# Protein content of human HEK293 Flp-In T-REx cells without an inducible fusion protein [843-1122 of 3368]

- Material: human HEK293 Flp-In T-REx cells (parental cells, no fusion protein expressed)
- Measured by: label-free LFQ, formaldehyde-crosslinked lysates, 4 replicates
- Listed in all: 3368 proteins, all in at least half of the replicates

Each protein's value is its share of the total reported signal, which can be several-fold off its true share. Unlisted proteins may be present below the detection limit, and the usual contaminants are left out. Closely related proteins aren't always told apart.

gene name,description,abundance (%),seen in
CNN3,Calponin-3,0.019,4/4
H2BC13/H2BC14/H2BC15/…,Histone H2B type 1-L,0.019,4/4
RAD23B,UV excision repair protein RAD23 homolog B,0.019,4/4
AIMP1,Aminoacyl tRNA synthase complex-interacting multifunctional protein 1,0.019,4/4
PPP5C,Serine/threonine-protein phosphatase 5,0.019,4/4
PAFAH1B1,Platelet-activating factor acetylhydrolase IB subunit beta,0.019,4/4
NCLN,BOS complex subunit NCLN,0.019,4/4
APEX1,DNA repair nuclease/redox regulator APEX1,0.019,4/4
RAB21,Ras-related protein Rab-21,0.019,4/4
LMNB1,Lamin-B1,0.019,4/4
ILF3,Interleukin enhancer-binding factor 3,0.019,4/4
CERS2,Ceramide synthase 2,0.019,4/4
RPS15,Small ribosomal subunit protein uS19,0.019,3/4
RHOT2,Mitochondrial Rho GTPase 2,0.019,4/4
NME4,"Nucleoside diphosphate kinase, mitochondrial",0.019,4/4
MFN2,Mitofusin-2,0.019,4/4
NCAPD2,Condensin complex subunit 1,0.019,4/4
KLC1,Kinesin light chain 1,0.018,4/4
GFPT1,Glutamine--fructose-6-phosphate aminotransferase [isomerizing] 1,0.018,4/4
USO1,General vesicular transport factor p115,0.018,4/4
MLEC,Malectin,0.018,4/4
YWHAH,14-3-3 protein eta,0.018,4/4
THOP1,Thimet oligopeptidase,0.018,4/4
MRPS23,Small ribosomal subunit protein mS23,0.018,4/4
PDE12,"2',5'-phosphodiesterase 12",0.018,4/4
SEPTIN11,Septin-11,0.018,4/4
VAPB,Vesicle-associated membrane protein-associated protein B/C,0.018,4/4
TOR1AIP1,Torsin-1A-interacting protein 1,0.018,4/4
MTCH2,Mitochondrial carrier homolog 2,0.018,4/4
FDPS,Farnesyl pyrophosphate synthase,0.018,4/4
ACTR2,Actin-related protein 2,0.018,4/4
PSMB3,Proteasome subunit beta type-3,0.018,4/4
EBP,"3-beta-hydroxysteroid-Delta(8),Delta(7)-isomerase",0.018,4/4
PTRH2,"Peptidyl-tRNA hydrolase 2, mitochondrial",0.018,4/4
NDUFAF4,NADH dehydrogenase [ubiquinone] 1 alpha subcomplex assembly factor 4,0.018,4/4
SOD2,"Superoxide dismutase [Mn], mitochondrial",0.018,4/4
OXCT1,"Succinyl-CoA:3-ketoacid coenzyme A transferase 1, mitochondrial",0.018,4/4
MRPL19,Large ribosomal subunit protein bL19m,0.018,4/4
HM13,Signal peptide peptidase,0.018,4/4
DYNLL1,"Dynein light chain 1, cytoplasmic",0.018,4/4
ABCD3,ATP-binding cassette sub-family D member 3,0.018,4/4
PDLIM5,PDZ and LIM domain protein 5,0.018,4/4
WARS1,"Tryptophan--tRNA ligase, cytoplasmic",0.018,4/4
PSMB4,Proteasome subunit beta type-4,0.018,4/4
DPYSL5,Dihydropyrimidinase-related protein 5,0.018,4/4
HCFC1,Host cell factor 1,0.018,4/4
ATXN10,Ataxin-10,0.018,4/4
NDUFS8,"NADH dehydrogenase [ubiquinone] iron-sulfur protein 8, mitochondrial",0.018,4/4
ATP5MK,"ATP synthase F(0) complex subunit k, mitochondrial",0.018,4/4
MRPL38,Large ribosomal subunit protein mL38,0.018,4/4
ACADSB,"Short/branched chain specific acyl-CoA dehydrogenase, mitochondrial",0.018,4/4
NAXE,NAD(P)H-hydrate epimerase,0.018,4/4
MRPL4,Large ribosomal subunit protein uL4m,0.018,4/4
EIF3J,Eukaryotic translation initiation factor 3 subunit J,0.018,4/4
ESYT2,Extended synaptotagmin-2,0.018,4/4
MAVS,Mitochondrial antiviral-signaling protein,0.017,4/4
ACOT1/ACOT2,Acyl-coenzyme A thioesterase 1,0.017,4/4
SPCS2,Signal peptidase complex subunit 2,0.017,4/4
ACTN1,Alpha-actinin-1,0.017,4/4
TUBB6,Tubulin beta-6 chain,0.017,4/4
SEC23IP,SEC23-interacting protein,0.017,4/4
YARS2,"Tyrosine--tRNA ligase, mitochondrial",0.017,4/4
SORD,Sorbitol dehydrogenase,0.017,4/4
NAA10,N-alpha-acetyltransferase 10,0.017,4/4
IMPDH1,Inosine-5'-monophosphate dehydrogenase 1,0.017,4/4
NAP1L4,Nucleosome assembly protein 1-like 4,0.017,4/4
GLRX3,Glutaredoxin-3,0.017,4/4
TXNL1,Thioredoxin-like protein 1,0.017,4/4
TUBA1C,Tubulin alpha-1C chain,0.017,4/4
MYL12A/MYL12B/MYL9,Myosin regulatory light chain 12A,0.017,4/4
RPLP1,Large ribosomal subunit protein P1,0.017,4/4
COMT,Catechol O-methyltransferase,0.017,4/4
NIPSNAP1,Protein NipSnap homolog 1,0.017,4/4
HARS2,"Histidine--tRNA ligase, mitochondrial",0.017,4/4
RAB8A,Ras-related protein Rab-8A,0.017,4/4
CAPZA1,F-actin-capping protein subunit alpha-1,0.017,4/4
LRPAP1,Alpha-2-macroglobulin receptor-associated protein,0.017,4/4
MSH2,DNA mismatch repair protein Msh2,0.017,4/4
LLGL1,Lethal(2) giant larvae protein homolog 1,0.017,4/4
PPAT,Amidophosphoribosyltransferase,0.017,4/4
SLC25A4,ADP/ATP translocase 1,0.017,4/4
UBE2K,Ubiquitin-conjugating enzyme E2 K,0.017,4/4
ECPAS,Proteasome adapter and scaffold protein ECM29,0.017,4/4
RAB4A,Ras-related protein Rab-4A,0.017,4/4
NT5DC2,5'-nucleotidase domain-containing protein 2,0.017,4/4
HIBADH,"3-hydroxyisobutyrate dehydrogenase, mitochondrial",0.017,4/4
LYRM7,Complex III assembly factor LYRM7,0.017,4/4
IBA57,"Iron-sulfur cluster assembly factor IBA57, mitochondrial",0.017,4/4
LEMD3,Inner nuclear membrane protein Man1,0.017,4/4
PPM1A,Protein phosphatase 1A,0.017,4/4
COPS4,COP9 signalosome complex subunit 4,0.017,4/4
ARPC2,Actin-related protein 2/3 complex subunit 2,0.017,4/4
DIAPH1,Protein diaphanous homolog 1,0.016,4/4
CISD1,CDGSH iron-sulfur domain-containing protein 1,0.016,4/4
TST,Thiosulfate sulfurtransferase,0.016,4/4
NDUFA13,NADH dehydrogenase [ubiquinone] 1 alpha subcomplex subunit 13,0.016,4/4
SDF4,45 kDa calcium-binding protein,0.016,4/4
SCAMP2,Secretory carrier-associated membrane protein 2,0.016,4/4
GOLM1,Golgi membrane protein 1,0.016,4/4
MRPS26,Small ribosomal subunit protein mS26,0.016,4/4
CLINT1,Clathrin interactor 1,0.016,4/4
NDUFAF3,NADH dehydrogenase [ubiquinone] 1 alpha subcomplex assembly factor 3,0.016,4/4
MRPL11,Large ribosomal subunit protein uL11m,0.016,4/4
ACOX1,Peroxisomal acyl-coenzyme A oxidase 1,0.016,4/4
ABHD10,"Palmitoyl-protein thioesterase ABHD10, mitochondrial",0.016,4/4
ABCB7,"Iron-sulfur clusters transporter ABCB7, mitochondrial",0.016,4/4
CHCHD3,MICOS complex subunit MIC19,0.016,4/4
SNRPD3,Small nuclear ribonucleoprotein Sm D3,0.016,4/4
TMED7,Transmembrane emp24 domain-containing protein 7,0.016,4/4
FECH,"Ferrochelatase, mitochondrial",0.016,4/4
VBP1,Prefoldin subunit 3,0.016,4/4
FAU,Ubiquitin-like FUBI-ribosomal protein eS30 fusion protein,0.016,4/4
EIF5,Eukaryotic translation initiation factor 5,0.016,4/4
USP14,Ubiquitin carboxyl-terminal hydrolase 14,0.016,4/4
ACACA,Acetyl-CoA carboxylase 1,0.016,4/4
GNPAT,Dihydroxyacetone phosphate acyltransferase,0.016,4/4
SSR1,Translocon-associated protein subunit alpha,0.016,4/4
RTN3,Reticulon-3,0.016,4/4
TBCB,Tubulin-folding cofactor B,0.016,4/4
GPS1,COP9 signalosome complex subunit 1,0.016,4/4
CISD2,CDGSH iron-sulfur domain-containing protein 2,0.016,4/4
UFL1,E3 UFM1-protein ligase 1,0.016,4/4
BLMH,Bleomycin hydrolase,0.016,4/4
MAT2B,Methionine adenosyltransferase 2 subunit beta,0.016,4/4
IPO4,Importin-4,0.016,4/4
NDUFS6,"NADH dehydrogenase [ubiquinone] iron-sulfur protein 6, mitochondrial",0.016,4/4
GRSF1,G-rich sequence factor 1,0.016,4/4
NDUFB11,"NADH dehydrogenase [ubiquinone] 1 beta subcomplex subunit 11, mitochondrial",0.016,4/4
COPS2,COP9 signalosome complex subunit 2,0.016,4/4
FKBP10,Peptidyl-prolyl cis-trans isomerase FKBP10,0.016,4/4
DNMT1,DNA (cytosine-5)-methyltransferase 1,0.016,4/4
MANF,Mesencephalic astrocyte-derived neurotrophic factor,0.016,4/4
WDR77,Methylosome protein WDR77,0.015,4/4
NUCB2,Nucleobindin-2,0.015,4/4
SUPT16H,FACT complex subunit SPT16,0.015,4/4
HLA-C,"HLA class I histocompatibility antigen, C alpha chain",0.015,4/4
KPNA6/KPNA5,Importin subunit alpha-7,0.015,4/4
RABL6,Rab-like protein 6,0.015,4/4
SNRNP200,U5 small nuclear ribonucleoprotein 200 kDa helicase,0.015,4/4
ELOB,Elongin-B,0.015,4/4
NDUFA4,Cytochrome c oxidase subunit NDUFA4,0.015,3/4
ENSA,Alpha-endosulfine,0.015,4/4
TBRG4,FAST kinase domain-containing protein 4,0.015,4/4
RAB10,Ras-related protein Rab-10,0.015,4/4
PFDN2,Prefoldin subunit 2,0.015,4/4
SEC23A,Protein transport protein Sec23A,0.015,4/4
MRPL15,Large ribosomal subunit protein uL15m,0.015,4/4
GPD2,"Glycerol-3-phosphate dehydrogenase, mitochondrial",0.015,4/4
ATP13A1,Endoplasmic reticulum transmembrane helix translocase,0.015,4/4
MMUT,"Methylmalonyl-CoA mutase, mitochondrial",0.015,4/4
ISYNA1,Inositol-3-phosphate synthase 1,0.015,4/4
SGTA,Small glutamine-rich tetratricopeptide repeat-containing protein alpha,0.015,4/4
RNPEP,Aminopeptidase B,0.015,4/4
ABCB10,"ATP-binding cassette sub-family B member 10, mitochondrial",0.015,4/4
GET3,ATPase GET3,0.015,4/4
STAU1,Double-stranded RNA-binding protein Staufen homolog 1,0.015,4/4
CCAR2,Cell cycle and apoptosis regulator protein 2,0.015,4/4
HNRNPAB,Heterogeneous nuclear ribonucleoprotein A/B,0.015,4/4
SRP9,Signal recognition particle 9 kDa protein,0.015,4/4
BLVRA,Biliverdin reductase A,0.015,4/4
COPE,Coatomer subunit epsilon,0.015,4/4
SLK,STE20-like serine/threonine-protein kinase,0.015,4/4
XPO7,Exportin-7,0.015,4/4
LAMP1,Lysosome-associated membrane glycoprotein 1,0.015,4/4
OCIAD1,OCIA domain-containing protein 1,0.015,4/4
SEC24C,Protein transport protein Sec24C,0.015,4/4
COX6B1,Cytochrome c oxidase subunit 6B1,0.015,4/4
ALDH6A1,"Methylmalonate-semialdehyde/malonate-semialdehyde dehydrogenase [acylating], mitochondrial",0.015,4/4
UBE2O,(E3-independent) E2 ubiquitin-conjugating enzyme,0.015,4/4
SPAG9,C-Jun-amino-terminal kinase-interacting protein 4,0.015,4/4
ARHGEF2,Rho guanine nucleotide exchange factor 2,0.015,4/4
CNBP,CCHC-type zinc finger nucleic acid binding protein,0.015,4/4
UBR4,E3 ubiquitin-protein ligase UBR4,0.015,4/4
PRKAR2A,cAMP-dependent protein kinase type II-alpha regulatory subunit,0.015,4/4
DTYMK,Thymidylate kinase,0.015,4/4
SEC13,Protein SEC13 homolog,0.015,4/4
MRPS5,Small ribosomal subunit protein uS5m,0.015,4/4
SRRT,Serrate RNA effector molecule homolog,0.015,4/4
DRG1,Developmentally-regulated GTP-binding protein 1,0.015,4/4
CBX3,Chromobox protein homolog 3,0.015,4/4
AK3,"GTP:AMP phosphotransferase AK3, mitochondrial",0.015,4/4
GNS,N-acetylglucosamine-6-sulfatase,0.015,4/4
DNAJA3,"DnaJ homolog subfamily A member 3, mitochondrial",0.015,4/4
GBF1,Golgi-specific brefeldin A-resistance guanine nucleotide exchange factor 1,0.015,4/4
EIF1/EIF1B,Eukaryotic translation initiation factor 1,0.015,4/4
MRPL16,Large ribosomal subunit protein uL16m,0.015,4/4
H2AC14/H2AC12/H2AJ/…,Histone H2A type 1-J,0.014,4/4
EIF3F,Eukaryotic translation initiation factor 3 subunit F,0.014,4/4
CTNNA1,Catenin alpha-1,0.014,4/4
ATXN2L,Ataxin-2-like protein,0.014,4/4
AAAS,Aladin,0.014,4/4
DCTPP1,dCTP pyrophosphatase 1,0.014,4/4
HK2,Hexokinase-2,0.014,4/4
TCERG1,Transcription elongation regulator 1,0.014,4/4
DNAJB1,DnaJ homolog subfamily B member 1,0.014,4/4
PRDX5,"Peroxiredoxin-5, mitochondrial",0.014,4/4
CADM1,Cell adhesion molecule 1,0.014,4/4
EIF6,Eukaryotic translation initiation factor 6,0.014,4/4
DDAH1,"N(G),N(G)-dimethylarginine dimethylaminohydrolase 1",0.014,4/4
PAK2,Serine/threonine-protein kinase PAK 2,0.014,4/4
ARFGAP1,ADP-ribosylation factor GTPase-activating protein 1,0.014,4/4
ADK,Adenosine kinase,0.014,4/4
HNRNPF,Heterogeneous nuclear ribonucleoprotein F,0.014,4/4
OTUB1,Ubiquitin thioesterase OTUB1,0.014,4/4
CSNK2B,Casein kinase II subunit beta,0.014,4/4
ABCF2,ATP-binding cassette sub-family F member 2,0.014,4/4
TXNRD2,"Thioredoxin reductase 2, mitochondrial",0.014,4/4
PFKM,"ATP-dependent 6-phosphofructokinase, muscle type",0.014,4/4
CHCHD2/CHCHD2P9,Coiled-coil-helix-coiled-coil-helix domain-containing protein 2,0.014,4/4
PEPD,Xaa-Pro dipeptidase,0.014,4/4
DNAAF5,Dynein axonemal assembly factor 5,0.014,4/4
MMAB,Corrinoid adenosyltransferase MMAB,0.014,4/4
OGT,UDP-N-acetylglucosamine--peptide N-acetylglucosaminyltransferase 110 kDa subunit,0.014,4/4
RBM39,RNA-binding protein 39,0.014,4/4
ADH5,Alcohol dehydrogenase class-3,0.014,4/4
LARS2,"Leucine--tRNA ligase, mitochondrial",0.014,4/4
SNRPN/SNRPB,Small nuclear ribonucleoprotein-associated protein N,0.014,4/4
MARCKSL1,MARCKS-related protein,0.014,4/4
CRKL,Crk-like protein,0.014,4/4
PSMD14,26S proteasome non-ATPase regulatory subunit 14,0.014,4/4
MRPL24,Large ribosomal subunit protein uL24m,0.014,4/4
SCO2,"Protein SCO2 homolog, mitochondrial",0.014,4/4
HIBCH,"3-hydroxyisobutyryl-CoA hydrolase, mitochondrial",0.014,4/4
HAT1,Histone acetyltransferase type B catalytic subunit,0.014,4/4
NFS1,Cysteine desulfurase,0.014,4/4
MRPS18B,Small ribosomal subunit protein mS40,0.014,4/4
CAPZA2,F-actin-capping protein subunit alpha-2,0.014,4/4
SEPTIN7,Septin-7,0.014,4/4
EIF3H,Eukaryotic translation initiation factor 3 subunit H,0.014,4/4
SEC61A1,Protein transport protein Sec61 subunit alpha isoform 1,0.014,4/4
WDFY1,WD repeat and FYVE domain-containing protein 1,0.014,4/4
TMED5,Transmembrane emp24 domain-containing protein 5,0.014,4/4
CLCC1,Chloride channel CLIC-like protein 1,0.014,4/4
NADK2,"NAD kinase 2, mitochondrial",0.014,4/4
PGM1,Phosphoglucomutase-1,0.014,4/4
OSBPL8,Oxysterol-binding protein-related protein 8,0.014,4/4
TUBG1/TUBG2,Tubulin gamma-1 chain,0.014,4/4
TM9SF4,Transmembrane 9 superfamily member 4,0.014,4/4
ARL6IP5,PRA1 family protein 3,0.014,4/4
HDAC2,Histone deacetylase 2,0.014,4/4
PDCD6,Programmed cell death protein 6,0.014,4/4
DDX5,Probable ATP-dependent RNA helicase DDX5,0.014,4/4
COPS6,COP9 signalosome complex subunit 6,0.014,4/4
TSR1,Pre-rRNA-processing protein TSR1 homolog,0.014,4/4
FEN1,Flap endonuclease 1,0.014,4/4
DPM1,Dolichol-phosphate mannosyltransferase subunit 1,0.013,4/4
PUS1,Pseudouridylate synthase 1 homolog,0.013,4/4
EWSR1,RNA-binding protein EWS,0.013,4/4
LSM14A,Protein LSM14 homolog A,0.013,4/4
CA2,Carbonic anhydrase 2,0.013,4/4
ADPGK,ADP-dependent glucokinase,0.013,4/4
SRP14,Signal recognition particle 14 kDa protein,0.013,4/4
SPTLC1,Serine palmitoyltransferase 1,0.013,4/4
RDH11,Retinol dehydrogenase 11,0.013,4/4
METAP2,Methionine aminopeptidase 2,0.013,4/4
CD2AP,CD2-associated protein,0.013,4/4
EIF4H,Eukaryotic translation initiation factor 4H,0.013,4/4
TBCE,Tubulin-specific chaperone E,0.013,4/4
AKR1A1,Aldo-keto reductase family 1 member A1,0.013,4/4
ELP1,Elongator complex protein 1,0.013,4/4
ZC3HAV1,Zinc finger CCCH-type antiviral protein 1,0.013,4/4
CDKN2A,Cyclin-dependent kinase inhibitor 2A,0.013,4/4
PRPSAP2,Phosphoribosyl pyrophosphate synthase-associated protein 2,0.013,4/4
SNRPD2,Small nuclear ribonucleoprotein Sm D2,0.013,4/4
SNRPA1,U2 small nuclear ribonucleoprotein A',0.013,4/4
CHD4,Chromodomain-helicase-DNA-binding protein 4,0.013,4/4
MRPL44,Large ribosomal subunit protein mL44,0.013,4/4
TIMM23/TIMM23B,Mitochondrial import inner membrane translocase subunit Tim23,0.013,4/4
SYAP1,Synapse-associated protein 1,0.013,4/4
PC,"Pyruvate carboxylase, mitochondrial",0.013,4/4
UCHL5,Ubiquitin carboxyl-terminal hydrolase isozyme L5,0.013,4/4
TOMM20,Mitochondrial import receptor subunit TOM20 homolog,0.013,4/4
CYP51A1,Lanosterol 14-alpha demethylase,0.013,4/4
NIPSNAP2,Protein NipSnap homolog 2,0.013,4/4
CPVL,Probable serine carboxypeptidase CPVL,0.013,4/4
ARF5,ADP-ribosylation factor 5,0.013,4/4
EMC2,ER membrane protein complex subunit 2,0.013,4/4
ISOC2,Isochorismatase domain-containing protein 2,0.013,4/4
PYGB,"Glycogen phosphorylase, brain form",0.013,4/4
GNAS,Guanine nucleotide-binding protein G(s) subunit alpha isoforms XLas,0.013,4/4